# GPD1 Glycerol-3-phosphate dehydrogenase [NAD(+)], cytoplasmic, Oryctolagus cuniculus

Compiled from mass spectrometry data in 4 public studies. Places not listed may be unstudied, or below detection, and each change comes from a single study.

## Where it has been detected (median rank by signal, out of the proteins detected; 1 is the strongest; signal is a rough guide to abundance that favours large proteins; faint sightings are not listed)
liver (Oryctolagus cuniculus with Rabbit haemorrhagic disease virus)  rank 48 of 1200 (1 study)
liver  rank 140 of 800 (3 studies, 53 to 160)
heart left ventricle  rank 1000 of 4300 (1 study)